# Dynactin 4 (DCTN5) in Bos taurus

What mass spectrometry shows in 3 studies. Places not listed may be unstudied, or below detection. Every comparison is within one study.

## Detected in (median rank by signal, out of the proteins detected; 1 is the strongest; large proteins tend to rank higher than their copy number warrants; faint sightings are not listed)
  myoblasts | #880 of 4800 (1 study)
  submandibular gland | #1600 of 3100 (1 study)
  kidney | #3300 of 5200 (1 study)